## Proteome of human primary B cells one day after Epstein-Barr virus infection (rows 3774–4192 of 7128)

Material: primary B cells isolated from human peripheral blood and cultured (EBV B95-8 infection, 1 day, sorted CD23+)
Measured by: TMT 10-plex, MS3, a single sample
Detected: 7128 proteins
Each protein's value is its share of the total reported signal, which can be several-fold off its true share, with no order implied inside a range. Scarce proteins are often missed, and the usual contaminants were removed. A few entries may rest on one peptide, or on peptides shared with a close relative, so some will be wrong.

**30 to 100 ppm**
AARSD1 – Alanyl-tRNA editing protein Aarsd1
ACADSB – Short/branched chain specific acyl-CoA dehydrogenase, mitochondrial
ACOX1 – Peroxisomal acyl-coenzyme A oxidase 1
ACP1 – Low molecular weight phosphotyrosine protein phosphatase
ACTR6 – Actin-related protein 6
ACYP1 – Acylphosphatase-1
ADNP2 – Activity-dependent neuroprotector homeobox protein 2
AFF1 – AF4/FMR2 family member 1
AHDC1 – Transcription factor Gibbin
AKAP1 – A-kinase anchor protein 1, mitochondrial
AMFR – E3 ubiquitin-protein ligase AMFR
ANAPC1 – Anaphase-promoting complex subunit 1
ANAPC2 – Anaphase-promoting complex subunit 2
ANAPC5 – Anaphase-promoting complex subunit 5
ANKRD12 – Ankyrin repeat domain-containing protein 12
AP1G2 – AP-1 complex subunit gamma-like 2
AP2A2 – AP-2 complex subunit alpha-2
AP3S1 – AP-3 complex subunit sigma-1
AP4B1 – AP-4 complex subunit beta-1
APTX – Aprataxin
ARF6 – ADP-ribosylation factor 6
ARFIP1 – Arfaptin-1
ARMC1 – Armadillo repeat-containing protein 1
ASCC1 – Activating signal cointegrator 1 complex subunit 1
ATE1 – Arginyl-tRNA--protein transferase 1
ATG12 – Ubiquitin-like protein ATG12
ATG4B – Cysteine protease ATG4B
ATP11C – Phospholipid-transporting ATPase IG
ATXN1L – Ataxin-1-like
ATXN3 – Ataxin-3
AUH – Methylglutaconyl-CoA hydratase, mitochondrial
BAHD1 – Bromo adjacent homology domain-containing 1 protein
BCR – Breakpoint cluster region protein
BLOC1S2 – Biogenesis of lysosome-related organelles complex 1 subunit 2
BOLA2 – BolA-like protein 2
BPNT2 – Golgi-resident adenosine 3',5'-bisphosphate 3'-phosphatase
BRF1 – Transcription factor IIIB 90 kDa subunit
BRI3BP – BRI3-binding protein
BRIX1 – Ribosome biogenesis protein BRX1 homolog
BTF3L4 – Transcription factor BTF3 homolog 4
BTN3A3 – Butyrophilin subfamily 3 member A3
C15orf39 – Uncharacterized protein C15orf39
CARMIL2 – Capping protein, Arp2/3 and myosin-I linker protein 2
CASP10 – Caspase-10
CBR4 – 3-oxoacyl-[acyl-carrier-protein] reductase
CBX7 – Chromobox protein homolog 7
CCDC117 – Coiled-coil domain-containing protein 117
CCDC59 – Thyroid transcription factor 1-associated protein 26
CCNK – Cyclin-K
CD163 – Scavenger receptor cysteine-rich type 1 protein M130
CD48 – CD48 antigen
CD53 – Leukocyte surface antigen CD53
CDC42BPB – Serine/threonine-protein kinase MRCK beta
CDK2 – Cyclin-dependent kinase 2
CDK8 – Cyclin-dependent kinase 8
CDS2 – Phosphatidate cytidylyltransferase 2
CEP128 – Centrosomal protein of 128 kDa
CEP131 – Centrosomal protein of 131 kDa
CEP63 – Centrosomal protein of 63 kDa
CEP85 – Centrosomal protein of 85 kDa
CEP97 – Centrosomal protein of 97 kDa
CFDP1 – Craniofacial development protein 1
CHD6 – Chromodomain-helicase-DNA-binding protein 6
CHID1 – Chitinase domain-containing protein 1
CHML – Rab proteins geranylgeranyltransferase component A 2
CLMN – Calmin
CLN5 – Bis(monoacylglycero)phosphate synthase CLN5
CNOT10 – CCR4-NOT transcription complex subunit 10
COASY – Bifunctional coenzyme A synthase
COMMD7 – COMM domain-containing protein 7
COPE – Coatomer subunit epsilon
COQ9 – Ubiquinone biosynthesis protein COQ9, mitochondrial
CPPED1 – Serine/threonine-protein phosphatase CPPED1
CRELD2 – Protein disulfide isomerase CRELD2
CRYZL1 – Quinone oxidoreductase-like protein 1
CSRP1 – Cysteine and glycine-rich protein 1
CXCR5 – C-X-C chemokine receptor type 5
CXXC5 – CXXC-type zinc finger protein 5
CYTH1 – Cytohesin-1
DCAF6 – DDB1- and CUL4-associated factor 6
DCUN1D4 – DCN1-like protein 4
DCUN1D5 – DCN1-like protein 5
DDA1 – DET1- and DDB1-associated protein 1
DDX55 – ATP-dependent RNA helicase DDX55
DGUOK – Deoxyguanosine kinase, mitochondrial
DHX35 – Probable ATP-dependent RNA helicase DHX35
DIAPH2 – Protein diaphanous homolog 2
DNAJB6 – DnaJ homolog subfamily B member 6
DNAJC3 – DnaJ homolog subfamily C member 3
DNTTIP1 – Deoxynucleotidyltransferase terminal-interacting protein 1
DOK2 – Docking protein 2
DPH2 – 2-(3-amino-3-carboxypropyl)histidine synthase subunit 2
DPM1 – Dolichol-phosphate mannosyltransferase subunit 1
DUS2 – tRNA-dihydrouridine(20) synthase [NAD(P)+]-like
DUSP5 – Dual specificity protein phosphatase 5
DVL2 – Segment polarity protein dishevelled homolog DVL-2
EDRF1 – Erythroid differentiation-related factor 1
EGLN1 – Egl nine homolog 1
EIF2B1 – Translation initiation factor eIF2B subunit alpha
EIF2B5 – Translation initiation factor eIF2B subunit epsilon
ELOC – Elongin-C
EPB41L5 – Band 4.1-like protein 5
EPSTI1 – Epithelial-stromal interaction protein 1
ERGIC3 – Endoplasmic reticulum-Golgi intermediate compartment protein 3
ERLIN2 – Erlin-2
EVI2A – Protein EVI2A
EZH1 – Histone-lysine N-methyltransferase EZH1
F11R – Junctional adhesion molecule A
FADD – FAS-associated death domain protein
FAM20B – Glycosaminoglycan xylosylkinase
FAM50B – Protein FAM50B
FAM76A – Protein FAM76A
FBXO22 – F-box only protein 22
FBXO28 – F-box only protein 28
FIG4 – Polyphosphoinositide phosphatase
FKBP3 – Peptidyl-prolyl cis-trans isomerase FKBP3
FTO – Alpha-ketoglutarate-dependent dioxygenase FTO
FUNDC2 – FUN14 domain-containing protein 2
FUT8 – Alpha-(1,6)-fucosyltransferase
GAA – Lysosomal alpha-glucosidase
GAS7 – Growth arrest-specific protein 7
GATB – Glutamyl-tRNA(Gln) amidotransferase subunit B, mitochondrial
GATD1 – Glutamine amidotransferase-like class 1 domain-containing protein 1
GDAP1 – Ganglioside-induced differentiation-associated protein 1
GEMIN4 – Gem-associated protein 4
GEMIN8 – Gem-associated protein 8
gH – Envelope glycoprotein H from Epstein-Barr virus
GIMAP1 – GTPase IMAP family member 1
GOLGA1 – Golgin subfamily A member 1
GOSR2 – Golgi SNAP receptor complex member 2
GPX7 – Glutathione peroxidase 7
GRK5 – G protein-coupled receptor kinase 5
GRSF1 – G-rich sequence factor 1
GSK3A – Glycogen synthase kinase-3 alpha
GSPT2 – Eukaryotic peptide chain release factor GTP-binding subunit ERF3B
GSTCD – Glutathione S-transferase C-terminal domain-containing protein
HAT1 – Histone acetyltransferase type B catalytic subunit
HDHD5 – Haloacid dehalogenase-like hydrolase domain-containing 5
HEBP1 – Heme-binding protein 1
HECA – Headcase protein homolog
HEXIM1 – Protein HEXIM1
HIRA – Protein HIRA
HMG20A – High mobility group protein 20A
HPRT1 – Hypoxanthine-guanine phosphoribosyltransferase
HPS6 – BLOC-2 complex member HPS6
HSCB – Iron-sulfur cluster co-chaperone protein HscB
IDI1 – Isopentenyl-diphosphate Delta-isomerase 1
IFIT1 – Antiviral innate immune response effector IFIT1
IGFN1 – Immunoglobulin-like and fibronectin type III domain-containing protein 1
IKZF2 – Zinc finger protein Helios
INF2 – Inverted formin-2
ING3 – Inhibitor of growth protein 3
ING4 – Inhibitor of growth protein 4
ING5 – Inhibitor of growth protein 5
INPP5K – Inositol polyphosphate 5-phosphatase K
IVNS1ABP – Influenza virus NS1A-binding protein
JADE2 – E3 ubiquitin-protein ligase Jade-2
JAK2 – Tyrosine-protein kinase JAK2
KIDINS220 – Kinase D-interacting substrate of 220 kDa
KIF23 – Kinesin-like protein KIF23
KIF4A – Chromosome-associated kinesin KIF4A
KNL1 – Outer kinetochore KNL1 complex subunit KNL1
KSR1 – Kinase suppressor of Ras 1
KTI12 – Protein KTI12 homolog
LACTB2 – Endoribonuclease LACTB2
LAMP1 – Lysosome-associated membrane glycoprotein 1
LCP2 – Lymphocyte cytosolic protein 2
LIN54 – Protein lin-54 homolog
LIN7C – Protein lin-7 homolog C
LMAN2 – Vesicular integral-membrane protein VIP36
LSM3 – U6 snRNA-associated Sm-like protein LSm3
LYRM1 – LYR motif-containing protein 1
MACO1 – Macoilin
MADD – MAP kinase-activating death domain protein
MAN2A1 – Alpha-mannosidase 2
MAN2B1 – Lysosomal alpha-mannosidase
MANF – Mesencephalic astrocyte-derived neurotrophic factor
MAP2K4 – Dual specificity mitogen-activated protein kinase kinase 4
MAPDA – N6-Methyl-AMP deaminase
MARF1 – Meiosis regulator and mRNA stability factor 1
MBOAT7 – Membrane-bound acylglycerophosphatidylinositol O-acyltransferase MBOAT7
MBTD1 – MBT domain-containing protein 1
MCTS1 – Malignant T-cell-amplified sequence 1
MED13L – Mediator of RNA polymerase II transcription subunit 13-like
MED18 – Mediator of RNA polymerase II transcription subunit 18
METTL16 – RNA N(6)-adenosine-methyltransferase METTL16
METTL5 – rRNA N(6)-adenosine-methyltransferase METTL5
MGME1 – Mitochondrial genome maintenance exonuclease 1
Mgu – Uroporphyrinogen-III synthase
MLKL – Mixed lineage kinase domain-like protein
MMS19 – MMS19 nucleotide excision repair protein homolog
MORF4L2 – Mortality factor 4-like protein 2
MPO – Myeloperoxidase
MRPL17 – Large ribosomal subunit protein bL17m
MRPL2 – Large ribosomal subunit protein uL2m
MRPL20 – Large ribosomal subunit protein bL20m
MRPL38 – Large ribosomal subunit protein mL38
MRPL43 – Large ribosomal subunit protein mL43
MRPL44 – Large ribosomal subunit protein mL44
MRPL48 – Large ribosomal subunit protein mL48
MRPL49 – Large ribosomal subunit protein mL49
MRPL50 – Large ribosomal subunit protein mL50
MRPL53 – Large ribosomal subunit protein mL53
MRPL9 – Large ribosomal subunit protein bL9m
MRPS18A – Large ribosomal subunit protein mL66
MRPS23 – Small ribosomal subunit protein mS23
MRPS31 – Small ribosomal subunit protein mS31
MRPS7 – Small ribosomal subunit protein uS7m
MSI2 – RNA-binding protein Musashi homolog 2
MSL1 – Male-specific lethal 1 homolog
MTIF3 – Translation initiation factor IF-3, mitochondrial
MTNAP1 – Mitochondrial nucleoid-associated protein 1
MYD88 – Myeloid differentiation primary response protein MyD88
NAP1L4 – Nucleosome assembly protein 1-like 4
NCDN – Neurochondrin
NCF2 – Neutrophil cytosol factor 2
NDUFA2 – NADH dehydrogenase [ubiquinone] 1 alpha subcomplex subunit 2
NDUFA4 – Cytochrome c oxidase subunit NDUFA4
NDUFA8 – NADH dehydrogenase [ubiquinone] 1 alpha subcomplex subunit 8
NDUFS2 – NADH dehydrogenase [ubiquinone] iron-sulfur protein 2, mitochondrial
NEMP1 – Nuclear envelope integral membrane protein 1
NFAT5 – Nuclear factor of activated T-cells 5
NGDN – Neuroguidin
NGRN – Neugrin
NLE1 – Notchless protein homolog 1
NPC2 – NPC intracellular cholesterol transporter 2
NQO2 – Ribosyldihydronicotinamide dehydrogenase [quinone]
NRBF2 – Nuclear receptor-binding factor 2
NSMCE4A – Non-structural maintenance of chromosomes element 4 homolog A
NUCB2 – Nucleobindin-2
NUDT4 – Diphosphoinositol polyphosphate phosphohydrolase 2
NUSAP1 – Nucleolar and spindle-associated protein 1
OMA1 – Metalloendopeptidase OMA1, mitochondrial
OSBPL2 – Oxysterol-binding protein-related protein 2
PAFAH1B2 – Platelet-activating factor acetylhydrolase IB subunit alpha2
PAK1IP1 – p21-activated protein kinase-interacting protein 1
PAXIP1 – PAX-interacting protein 1
PCTP – Phosphatidylcholine transfer protein
PDE4B – 3',5'-cyclic-AMP phosphodiesterase 4B
PDXK – Pyridoxal kinase
PDXP – Chronophin
PEA15 – Astrocytic phosphoprotein PEA-15
PFDN1 – Prefoldin subunit 1
PFN2 – Profilin-2
PGK2 – Phosphoglycerate kinase 2
PGM3 – Phosphoacetylglucosamine mutase
PHC1 – Polyhomeotic-like protein 1
PHC3 – Polyhomeotic-like protein 3
PHF10 – PHD finger protein 10
PHKB – Phosphorylase b kinase regulatory subunit beta
PHPT1 – 14 kDa phosphohistidine phosphatase
PIGK – GPI-anchor transamidase
PIGS – GPI-anchor transamidase component PIGS
PIGT – GPI-anchor transamidase component PIGT
PIH1D1 – PIH1 domain-containing protein 1
PIK3R2 – Phosphatidylinositol 3-kinase regulatory subunit beta
PLCG1 – 1-phosphatidylinositol 4,5-bisphosphate phosphodiesterase gamma-1
PM20D2 – Xaa-Arg dipeptidase
POLG – DNA polymerase subunit gamma-1
POLR2C – DNA-directed RNA polymerase II subunit RPB3
POLR2H – DNA-directed RNA polymerases I, II, and III subunit RPABC3
POU2F1 – POU domain, class 2, transcription factor 1
PPFIBP2 – Liprin-beta-2
PPP3CB – Serine/threonine-protein phosphatase 2B catalytic subunit beta isoform
PPP3CC – Serine/threonine-protein phosphatase 2B catalytic subunit gamma isoform
PPP4C – Serine/threonine-protein phosphatase 4 catalytic subunit
PPTC7 – Protein phosphatase PTC7 homolog
PRAG1 – Inactive tyrosine-protein kinase PRAG1
PSMB9 – Proteasome subunit beta type-9
PSMD10 – 26S proteasome non-ATPase regulatory subunit 10
PSMD7 – 26S proteasome non-ATPase regulatory subunit 7
PSTPIP1 – Proline-serine-threonine phosphatase-interacting protein 1
PSTPIP2 – Proline-serine-threonine phosphatase-interacting protein 2
PTCD3 – Small ribosomal subunit protein mS39
PTPRA – Receptor-type tyrosine-protein phosphatase alpha
PTRH1 – Peptidyl-tRNA hydrolase
PUS7L – Pseudouridylate synthase PUS7L
PYCR1 – Pyrroline-5-carboxylate reductase 1, mitochondrial
PYGO2 – Pygopus homolog 2
QRICH1 – Transcriptional regulator QRICH1
RAB22A – Ras-related protein Rab-22A
RAB35 – Ras-related protein Rab-35
RABGGTA – Geranylgeranyl transferase type-2 subunit alpha
RABIF – Guanine nucleotide exchange factor MSS4
RALBP1 – RalA-binding protein 1
RAMAC – RNA guanine-N7 methyltransferase activating subunit
RANBP10 – Ran-binding protein 10
RASA1 – Ras GTPase-activating protein 1
RASSF5 – Ras association domain-containing protein 5
RCHY1 – RING finger and CHY zinc finger domain-containing protein 1
RELCH – RAB11-binding protein RELCH
RFC3 – Replication factor C subunit 3
RFC4 – Replication factor C subunit 4
RGL2 – Ral guanine nucleotide dissociation stimulator-like 2
RIPOR1 – Rho family-interacting cell polarization regulator 1
RNPS1 – RNA-binding protein with serine-rich domain 1
RPL7L1 – Ribosomal protein uL30-like
RPLP2 – Large ribosomal subunit protein P2
RPRD1A – Regulation of nuclear pre-mRNA domain-containing protein 1A
RPS29 – Small ribosomal subunit protein uS14
RSU1 – Ras suppressor protein 1
SASH3 – SAM and SH3 domain-containing protein 3
SBDS – Ribosome maturation protein SBDS
SCAMP2 – Secretory carrier-associated membrane protein 2
SCFD2 – Sec1 family domain-containing protein 2
SCO2 – Protein SCO2 homolog, mitochondrial
SENP1 – Sentrin-specific protease 1
SFXN3 – Sideroflexin-3
SGSH – N-sulphoglucosamine sulphohydrolase
SLC27A4 – Long-chain fatty acid transport protein 4
SLC2A1 – Solute carrier family 2, facilitated glucose transporter member 1
SLC3A2 – Amino acid transporter heavy chain SLC3A2
SLC4A2 – Anion exchange protein 2
SLFN11 – Schlafen family member 11
SNAPC1 – snRNA-activating protein complex subunit 1
SNTB1 – Beta-1-syntrophin
SNX11 – Sorting nexin-11
SNX27 – Sorting nexin-27
SPTBN2 – Spectrin beta chain, non-erythrocytic 2
SRC – Proto-oncogene tyrosine-protein kinase Src
SRM – Spermidine synthase
SRSF8 – Serine/arginine-rich splicing factor 8
ST14 – Suppressor of tumorigenicity 14 protein
STARD7 – StAR-related lipid transfer protein 7, mitochondrial
STAT4 – Signal transducer and activator of transcription 4
STRN4 – Striatin-4
STX17 – Syntaxin-17
SUMO3 – Small ubiquitin-related modifier 3
SYF2 – Pre-mRNA-splicing factor SYF2
SZT2 – KICSTOR complex protein SZT2
TAF6 – Transcription initiation factor TFIID subunit 6
TAF6L – TAF6-like RNA polymerase II p300/CBP-associated factor-associated factor 65 kDa subunit 6L
TAF9 – Transcription initiation factor TFIID subunit 9
TAGAP – T-cell activation Rho GTPase-activating protein
TANGO6 – Transport and Golgi organization protein 6 homolog
TATDN2 – 3'-5' RNA nuclease TATDN2
TBRG4 – FAST kinase domain-containing protein 4
TCAF2 – TRPM8 channel-associated factor 2
TCF25 – Ribosome quality control complex subunit TCF25
TCF4 – Transcription factor 4
TDG – G/T mismatch-specific thymine DNA glycosylase
TEFM – Transcription elongation factor, mitochondrial
TENT4B – Terminal nucleotidyltransferase 4B
TGM2 – Protein-glutamine gamma-glutamyltransferase 2
THAP1 – THAP domain-containing protein 1
THOC6 – THO complex subunit 6
TIFA – TRAF-interacting protein with FHA domain-containing protein A
TIGAR – Fructose-2,6-bisphosphatase TIGAR
TIMM9 – Mitochondrial import inner membrane translocase subunit Tim9
TJAP1 – Tight junction-associated protein 1
TLE3 – Transducin-like enhancer protein 3
TLNRD1 – Talin rod domain-containing protein 1
TLR7 – Toll-like receptor 7
TM9SF1 – Transmembrane 9 superfamily member 1
TM9SF3 – Transmembrane 9 superfamily member 3
TMA16 – Translation machinery-associated protein 16
TMC6 – Transmembrane channel-like protein 6
TMEM102 – Transmembrane protein 102
TMEM11 – Transmembrane protein 11, mitochondrial
TMEM115 – Transmembrane protein 115
TMSB4X – Thymosin beta-4
TNKS1BP1 – 182 kDa tankyrase-1-binding protein
TOR1A – Torsin-1A
TOR1B – Torsin-1B
TRIM22 – E3 ubiquitin-protein ligase TRIM22
TRIM65 – E3 ubiquitin-protein ligase TRIM65
TRMT13 – tRNA:m(4)X modification enzyme TRM13 homolog
TRUB2 – Pseudouridylate synthase TRUB2, mitochondrial
TSC22D1 – TSC22 domain family protein 1
TSEN2 – tRNA-splicing endonuclease subunit Sen2
TTI2 – TELO2-interacting protein 2
TWF2 – Twinfilin-2
TXN – Thioredoxin
TXN2 – Thioredoxin, mitochondrial
TXNDC12 – Thioredoxin domain-containing protein 12
UAP1 – UDP-N-acetylhexosamine pyrophosphorylase
UBE2J1 – Ubiquitin-conjugating enzyme E2 J1
UBE2K – Ubiquitin-conjugating enzyme E2 K
UBL7 – Ubiquitin-like protein 7
UBXN6 – UBX domain-containing protein 6
UBXN7 – UBX domain-containing protein 7
UCKL1 – Uridine-cytidine kinase-like 1
UNC119B – Protein unc-119 homolog B
UQCRH – Cytochrome b-c1 complex subunit 6, mitochondrial
USF1 – Upstream stimulatory factor 1
USP40 – Ubiquitin carboxyl-terminal hydrolase 40
USP42 – Ubiquitin carboxyl-terminal hydrolase 42
VAPB – Vesicle-associated membrane protein-associated protein B/C
VDAC3 – Non-selective voltage-gated ion channel VDAC3
VTI1B – Vesicle transport through interaction with t-SNAREs homolog 1B
WASH2P – WAS protein family homolog 2
WDR26 – WD repeat-containing protein 26
WDR74 – WD repeat-containing protein 74
WDR75 – WD repeat-containing protein 75
WRN – Bifunctional 3'-5' exonuclease/ATP-dependent helicase WRN
WWP1 – NEDD4-like E3 ubiquitin-protein ligase WWP1
XAF1 – XIAP-associated factor 1
XRCC4 – DNA repair protein XRCC4
YME1L1 – ATP-dependent zinc metalloprotease YME1L1
YTHDF1 – YTH domain-containing family protein 1
ZBTB5 – Zinc finger and BTB domain-containing protein 5
ZC3H12D – Probable ribonuclease ZC3H12D
ZCCHC7 – Zinc finger CCHC domain-containing protein 7
ZEB1 – Zinc finger E-box-binding homeobox 1
ZFP64 – Zinc finger protein 64
ZHX1 – Zinc fingers and homeoboxes protein 1
ZHX3 – Zinc fingers and homeoboxes protein 3
ZMIZ2 – Zinc finger MIZ domain-containing protein 2
ZMPSTE24 – CAAX prenyl protease 1 homolog
ZNF174 – Zinc finger protein 174
ZNF268 – Zinc finger protein 268
ZNF280D – Zinc finger protein 280D
ZNF316 – Zinc finger protein 316
ZNF346 – Zinc finger protein 346
ZNF460 – Zinc finger protein 460
ZNF581 – Zinc finger protein 581
ZNF609 – Zinc finger protein 609
ZNF770 – Zinc finger protein 770
ZSCAN18 – Zinc finger and SCAN domain-containing protein 18